# Lipoamide

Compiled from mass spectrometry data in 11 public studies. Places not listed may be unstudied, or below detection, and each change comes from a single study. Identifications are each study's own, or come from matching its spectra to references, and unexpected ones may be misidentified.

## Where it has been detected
• liver (Mus musculus)	2 studies
• latex (Hevea brasiliensis)	1 study
• blood serum (Homo sapiens)	1 study
• xenograft tumor (Homo sapiens with Mus musculus)	1 study
• saliva (Homo sapiens)	1 study
• blood plasma (Homo sapiens)	1 study
• blood plasma (Mus musculus)	1 study
• bladder (Mus musculus)	1 study
• kidney (Mus musculus)	1 study
• cerebral cortex (Rattus norvegicus)	1 study